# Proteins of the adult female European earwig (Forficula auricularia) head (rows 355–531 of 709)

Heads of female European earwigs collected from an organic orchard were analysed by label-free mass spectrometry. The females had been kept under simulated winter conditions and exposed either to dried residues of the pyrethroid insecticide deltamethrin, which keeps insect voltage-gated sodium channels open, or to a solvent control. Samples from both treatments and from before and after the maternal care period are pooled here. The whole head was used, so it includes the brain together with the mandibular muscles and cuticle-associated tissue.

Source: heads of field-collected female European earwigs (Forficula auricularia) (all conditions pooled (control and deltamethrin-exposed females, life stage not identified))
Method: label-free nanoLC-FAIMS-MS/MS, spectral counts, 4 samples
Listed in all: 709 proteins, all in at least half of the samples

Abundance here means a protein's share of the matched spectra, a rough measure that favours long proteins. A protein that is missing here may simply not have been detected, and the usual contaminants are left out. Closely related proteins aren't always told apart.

gene or accession,name,organism,amount (%),found in
g.51999,Myosin motor domain-containing protein,Homalodisca liturata,0.06,3/4
Mlp84B_13,Muscle LIM protein Mlp84B,Lygus hesperus,0.06,3/4
A0A0F7R580,H(+)-transporting two-sector ATPase,Nasutitermes takasagoensis,0.059,3/4
LSTR_LSTR014511,Uncharacterized protein,Laodelphax striatellus,0.059,4/4
g.23845,"2-oxoglutarate dehydrogenase, mitochondrial",Clastoptera arizonana,0.059,3/4
A0A171B948,Small ribosomal subunit protein uS4,Triatoma infestans,0.058,4/4
A0A182FG42,"Succinate dehydrogenase [ubiquinone] iron-sulfur subunit, mitochondrial",Anopheles albimanus,0.058,3/4
L9F63_007119,ATP synthase subunit alpha,Diploptera punctata,0.058,4/4
CLODIP_2_CD05895,Myosin motor domain-containing protein,Cloeon dipterum,0.058,3/4
8239840,arginine kinase,Pediculus humanus,0.058,4/4
CSON014743,CSON014743 protein,Culicoides sonorensis,0.058,4/4
ace1,Carboxylic ester hydrolase,Forficula auricularia,0.058,4/4
H0235_017643,Protein split ends,Vespula pensylvanica,0.058,4/4
BDFB_005447,"Succinate dehydrogenase [ubiquinone] flavoprotein subunit, mitochondrial",Asbolus verrucosus,0.058,3/4
TSIB3V08_LOCUS4024,Striatin N-terminal domain-containing protein,Timema shepardi,0.058,4/4
LOC119641474,40S ribosomal protein S25,Glossina fuscipes,0.058,4/4
A0A1L8E0N6,"NADH dehydrogenase [ubiquinone] iron-sulfur protein 3, mitochondrial",Nyssomyia neivai,0.057,3/4
NDUS3,"NADH dehydrogenase [ubiquinone] iron-sulfur protein 3, mitochondrial",Anoplophora glabripennis,0.057,2/4
TGEB3V08_LOCUS444,Ig-like domain-containing protein,Timema genevievae,0.057,2/4
CaP60A,60A calcium-transporting ATPase,Spondylis buprestoides,0.057,2/4
TDIB3V08_LOCUS66,Endophilin-A,Timema douglasi,0.057,2/4
APICC_00817,Large ribosomal subunit protein uL2,Apis cerana,0.057,2/4
BINO364_LOCUS10846,Uncharacterized protein,Brenthis ino,0.057,2/4
LOC111350207,Uncharacterized protein CG45076 isoform X3,Spodoptera litura,0.057,2/4
AND_008151,Protein kinase domain-containing protein,Anopheles darlingi,0.056,3/4
CLODIP_2_CD01187,"Actin, cytoplasmic",Cloeon dipterum,0.056,4/4
A0A481SYK8,26S proteasome regulatory subunit S3,Franklinothrips vespiformis,0.056,3/4
g.20307,Agenet-like domain-containing protein,Clastoptera arizonana,0.056,3/4
TTEB3V08_LOCUS9675,Leucine-rich repeat protein soc-2 homolog,Timema tahoe,0.056,3/4
GWI33_021181,pyruvate carboxylase,Rhynchophorus ferrugineus,0.056,2/4
DIATSA_LOCUS4461,"Myosin heavy chain, muscle",Diatraea saccharalis,0.056,2/4
Atpalpha_1,Sodium/potassium-transporting ATPase subunit alpha,Cryptotermes secundus,0.056,2/4
TMSB3V08_LOCUS5995,Spectrin beta chain,Timema monikensis,0.056,2/4
AMK59_1884,Armadillo repeat containing protein,Oryctes borbonicus,0.056,2/4
GAPDH,Glyceraldhyde-3-phosphate dehydrogenase,Gypsara sp. gb_ID_19079,0.056,2/4
J437_LFUL011622,Myosin tail domain-containing protein,Ladona fulva,0.055,4/4
NTEN_LOCUS3502,V-type proton ATPase subunit G,Nesidiocoris tenuis,0.055,4/4
FF38_10017,Phenoloxidase subunit A3,Lucilia cuprina,0.055,3/4
FWK35_00022031,"ATP synthase subunit alpha, mitochondrial",Aphis craccivora,0.055,4/4
A0A8E5JTA1,ATP-citrate synthase,Schistocerca gregaria,0.053,3/4
WN55_03612,Bone morphogenetic protein receptor type-1B,Dufourea novaeangliae,0.053,3/4
A0A481SXL0,60S ribosomal protein L13,Thermobia domestica,0.053,4/4
B7P43_G05792,Twitchin,Cryptotermes secundus,0.053,4/4
LOC112052636,V-type proton ATPase subunit a,Bicyclus anynana,0.053,3/4
GEV33_012812,26S proteasome regulatory subunit 7,Tenebrio molitor,0.053,3/4
A0A411G803,Putative Y-box factor homolog,Cotesia chilonis,0.053,3/4
Syt1_2,Synaptotagmin 1,Cryptotermes secundus,0.053,3/4
NEZAVI_LOCUS4083,E2 ubiquitin-conjugating enzyme,Nezara viridula,0.053,4/4
NCPR,NADPH--cytochrome P450 reductase,Cryptotermes secundus,0.052,4/4
HW555_013013,Phosphoglycerate mutase,Spodoptera exigua,0.049,4/4
DBV15_02947,Ras-related protein Rab-21,Temnothorax longispinosus,0.049,4/4
L798_00994,Ras-like GTP-binding protein Rho1,Zootermopsis nevadensis,0.049,3/4
ALC53_07202,Calcium-binding mitochondrial carrier protein Aralar1,Atta colombica,0.049,3/4
L9F63_007971,DRBM domain-containing protein,Diploptera punctata,0.049,4/4
A0A8I6SLA6,Pyruvate carboxylase,Cimex lectularius,0.049,3/4
LOC105361978,"Proline dehydrogenase 1, mitochondrial isoform X1",Ceratosolen solmsi,0.048,3/4
ArgK,arginine kinase,Lybaeba sp. SPN44,0.048,3/4
A0AA50X817,AFG3-like protein 2-like,Araotes lapithis,0.048,3/4
DMN91_007297,superoxide dismutase,Ooceraea biroi,0.047,4/4
L9F63_008672,DnaJ homolog subfamily A member 1,Diploptera punctata,0.047,3/4
g.13482,Nucleoside diphosphate kinase,Homalodisca liturata,0.047,4/4
A0A6M2DUB3,Putative serine/threonine protein kinase,Xenopsylla cheopis,0.047,4/4
Vps26,Vacuolar protein sorting-associated protein 26,Pseudolycoriella hygida,0.047,4/4
g.43524,Twitchin,Cuerna arida,0.047,4/4
TDIB3V08_LOCUS1289,EF-hand domain-containing protein,Timema douglasi,0.047,3/4
WN51_05982,Ubiquitin-conjugating enzyme E2 variant 2,Melipona quadrifasciata,0.047,4/4
L798_10369,Sorbin and SH3 domain-containing protein 1,Zootermopsis nevadensis,0.047,4/4
LOC108041062,Flotillin-1,Drosophila rhopaloa,0.047,4/4
TBIB3V08_LOCUS4726,Cell division control protein 42 homolog,Timema bartmani,0.047,4/4
A0A224XEL1,Putative myosin class ii heavy chain,Panstrongylus lignarius,0.047,3/4
PPYR_14026,SAP domain-containing protein,Photinus pyralis,0.047,4/4
LOC103510129,Large ribosomal subunit protein uL1,Diaphorina citri,0.047,3/4
g.37313,"2-oxoglutarate dehydrogenase, mitochondrial",Cuerna arida,0.047,3/4
TSAR_001352,Troponin I,Trichomalopsis sarcophagae,0.047,3/4
DCHRY22_LOCUS7149,"Cytochrome b-c1 complex subunit Rieske, mitochondrial",Danaus chrysippus,0.047,4/4
A0A1L5BWS2,Actin,Trichogramma dendrolimi,0.046,4/4
Cfor_10162,Phosphoinositide phospholipase C,Coptotermes formosanus,0.046,3/4
ILUMI_23432,PCI domain-containing protein,Ignelater luminosus,0.046,3/4
A0A0K8TLI7,Putative adaptor protein enigma,Tabanus bromius,0.045,2/4
CHIRRI_LOCUS11543,Band 7 domain-containing protein,Chironomus riparius,0.045,2/4
DBV15_05660,Argininosuccinate synthase,Temnothorax longispinosus,0.045,2/4
PPYR_13567,fumarate hydratase,Photinus pyralis,0.045,2/4
D3KST1,Actin,Culex quinquefasciatus,0.045,2/4
AWZ03_004469,"Succinate dehydrogenase [ubiquinone] flavoprotein subunit, mitochondrial",Drosophila navojoa,0.045,2/4
T1DPM1,Putative actin indirect flight muscle,Anopheles aquasalis,0.045,2/4
Cfor_09522,RRM domain-containing protein,Coptotermes formosanus,0.045,2/4
J437_LFUL009748,AAA+ ATPase domain-containing protein,Ladona fulva,0.045,3/4
Dsec\GM16395,Histone H4,Drosophila sechellia,0.045,4/4
STOML2,"Stomatin-like protein 2, mitochondrial",Cryptotermes secundus,0.045,3/4
A0A182F712,SET domain-containing protein,Anopheles albimanus,0.045,4/4
Cfor_09615,Mitochondrial genome maintenance exonuclease 1,Coptotermes formosanus,0.045,4/4
putative,"CLUMA_CG017589, isoform A",Clunio marinus,0.045,4/4
g.35490,Heat shock protein 70,Graphocephala atropunctata,0.045,3/4
GEV33_001997,non-specific protein-tyrosine kinase,Tenebrio molitor,0.045,3/4
A0A8D8NU43,Pyruvate dehydrogenase E1 component subunit beta,Culex pipiens,0.045,4/4
TSIB3V08_LOCUS9394,40S ribosomal protein S15a,Timema shepardi,0.045,4/4
L9F63_014575,Clathrin/coatomer adaptor adaptin-like N-terminal domain-containing protein,Diploptera punctata,0.045,3/4
LSTR_LSTR003589,Annexin,Laodelphax striatellus,0.045,4/4
Prm_1,Prm_1 protein,Fopius arisanus,0.045,2/4
CINCED_3A010734,"Spectrin repeat,Calponin homology domain,Spectrin/alpha-actinin,EF-hand, Ca insensitive,EF",Cinara cedri,0.045,2/4
A0A8R2B744,Glycerol-3-phosphate dehydrogenase,Acyrthosiphon pisum,0.045,2/4
A0A1B0CKX5,Cytochrome c domain-containing protein,Lutzomyia longipalpis,0.045,2/4
B52,Serine-arginine protein 55,Cryptotermes secundus,0.045,2/4
g.1575,T-complex protein 1 subunit eta,Clastoptera arizonana,0.045,2/4
CALMAC_LOCUS5432,Small ribosomal subunit protein eS1,Callosobruchus maculatus,0.045,2/4
U5EVJ5,Complex I-49kD,Corethrella appendiculata,0.045,2/4
MELIAE_LOCUS7171,Vacuolar proton pump subunit B,Brassicogethes aeneus,0.045,2/4
K0M31_009776,Nucleoside-diphosphate kinase,Melipona bicolor,0.042,4/4
A0A0V0G714,glutathione transferase,Triatoma dimidiata,0.042,4/4
LOC106121868,Uncharacterized protein LOC106121868,Papilio xuthus,0.042,3/4
LOC103514887,Uncharacterized protein LOC103514887,Diaphorina citri,0.042,3/4
Cyc_1,CYC protein,Acromyrmex insinuator,0.042,4/4
DIATSA_LOCUS8968,"Short-chain specific acyl-CoA dehydrogenase, mitochondrial",Diatraea saccharalis,0.042,3/4
LOC108736566,arginine kinase,Agrilus planipennis,0.042,3/4
TCMB3V08_LOCUS3154,non-specific serine/threonine protein kinase,Timema californicum,0.041,3/4
TGEB3V08_LOCUS6504,C2H2-type domain-containing protein,Timema genevievae,0.041,3/4
CLODIP_2_CD03878,Titin,Cloeon dipterum,0.041,3/4
PLXY2_LOCUS1181,Small ribosomal subunit protein uS2,Plutella xylostella,0.041,3/4
KUF71_000095,Solute carrier family 12 member 6,Frankliniella fusca,0.04,4/4
PSYICH_LOCUS11576,Actin,Psylliodes chrysocephalus,0.04,4/4
Cyp6NQ1,Cytochrome P450 6NQ1,Forficula auricularia,0.04,4/4
Dwil\GK13703,Twitchin,Drosophila willistoni,0.04,3/4
porin,Voltage-dependent anion-selective channel,Byturus ochraceus,0.038,4/4
A0A1B0G638,Microtubule-associated protein,Glossina morsitans,0.038,4/4
A0A182N6I1,UMP-CMP kinase,Anopheles dirus,0.038,4/4
A0A8D9AJB3,"Actin, cytoplasmic 3",Cacopsylla melanoneura,0.037,4/4
PHAECO_LOCUS4565,Twitchin,Phaedon cochleariae,0.037,3/4
Cfor_05821,RNA helicase,Coptotermes formosanus,0.037,3/4
Cfor_04021,Proteasome subunit alpha type-6,Coptotermes formosanus,0.037,4/4
BBRV_LOCUS68757,aconitate hydratase,Bracon brevicornis,0.037,4/4
L9F63_008062,Ig-like domain-containing protein,Diploptera punctata,0.037,4/4
A0A481SY26,40S ribosomal protein S8,Franklinothrips vespiformis,0.037,3/4
A0A6M2DDI8,Malic enzyme,Xenopsylla cheopis,0.037,4/4
GST,Glutathione S-transferase delta,Forficula auricularia,0.037,3/4
L798_01359,Protein NipSnap,Zootermopsis nevadensis,0.037,3/4
g.26484,Cytokine-like nuclear factor N-PAC,Cuerna arida,0.037,3/4
PHAECO_LOCUS1289,Voltage-dependent anion-selective channel,Phaedon cochleariae,0.037,2/4
PV328_010831,"Aconitate hydratase, mitochondrial",Microctonus aethiopoides,0.037,2/4
A0A481SY41,T-complex protein 1 subunit eta,Embidopsocus sp. OG1641,0.037,2/4
L798_04059,Rab GDP dissociation inhibitor,Zootermopsis nevadensis,0.037,2/4
LOC108740524,Neuroglian,Agrilus planipennis,0.037,2/4
LSTR_LSTR007043,Glycogen [starch] synthase,Laodelphax striatellus,0.037,2/4
WN48_10888,ABC transporter G family member 23,Eufriesea mexicana,0.037,2/4
PHAECO_LOCUS6541,Small ribosomal subunit protein eS1,Phaedon cochleariae,0.037,2/4
WN48_07771,Paxillin,Eufriesea mexicana,0.037,2/4
WN51_11367,Malic enzyme,Melipona quadrifasciata,0.037,2/4
TTEB3V08_LOCUS9433,Fructose-bisphosphate aldolase,Timema tahoe,0.036,3/4
A0A1B0CIK1,Sidoreflexin,Lutzomyia longipalpis,0.036,4/4
TBIB3V08_LOCUS1511,Heat shock protein 83,Timema bartmani,0.036,3/4
BBRV_LOCUS34139,PCI domain-containing protein,Bracon brevicornis,0.036,3/4
LOC107227816,"Paramyosin, long form",Neodiprion lecontei,0.036,3/4
A0A8I6RY29,Prohibitin,Cimex lectularius,0.035,3/4
TMSB3V08_LOCUS6734,40S ribosomal protein S19,Timema monikensis,0.035,4/4
TBIB3V08_LOCUS7201,Multidrug resistance-associated protein 1,Timema bartmani,0.035,3/4
A0A1B0CZG2,Kinesin light chain,Phlebotomus papatasi,0.035,3/4
ACCB00469.1,Troponin I,Apis cerana,0.035,3/4
A0AA51ACC9,Sarco\/endoplasmic reticulum calcium ATPase,Triskelionia tricerata,0.035,3/4
g.37556,Thioredoxin domain-containing protein,Clastoptera arizonana,0.035,3/4
CLODIP_2_CD11451,Vesicle-fusing ATPase,Cloeon dipterum,0.035,3/4
WN55_02995,Protein sex-lethal,Dufourea novaeangliae,0.035,4/4
LOC117242998,Succinate--CoA ligase,Bombus vosnesenskii,0.034,2/4
TCMB3V08_LOCUS2894,(California timema) hypothetical protein,Timema californicum,0.034,2/4
LSTR_LSTR000824,PX domain-containing protein,Laodelphax striatellus,0.034,2/4
A0A1Y1K696,Tropomyosin,Photinus pyralis,0.034,2/4
GE061_008081,Ribosomal protein L19,Apolygus lucorum,0.034,2/4
TDIB3V08_LOCUS3377,V-type proton ATPase subunit,Timema douglasi,0.034,2/4
AUGUSTUS-3.0.2_14680,enoyl-CoA hydratase,Tribolium castaneum,0.034,2/4
A0A0A7DWF4,Long-wavelength opsin 2,Agrotis ipsilon,0.034,2/4
LOC112044356,Electron transfer flavoprotein subunit beta,Bicyclus anynana,0.034,2/4
g.21414,Malic enzyme,Clastoptera arizonana,0.034,2/4
NTEN_LOCUS21232,SH3 domain-containing protein,Nesidiocoris tenuis,0.034,2/4
Pgam2_0,Phosphoglycerate mutase,Zeugodacus cucurbitae,0.034,2/4
GEV33_006542,Protein kinase domain-containing protein,Tenebrio molitor,0.034,3/4
LSTR_LSTR010329,60S ribosomal protein L7,Laodelphax striatellus,0.034,3/4
PRPF19,Pre-mRNA-processing factor 19,Pseudolycoriella hygida,0.034,3/4
KUF71_008737,Pyruvate dehydrogenase E1 component subunit alpha,Frankliniella fusca,0.034,2/4
LOC107274604,ABC transporter G family member 23 isoform X1,Cephus cinctus,0.034,2/4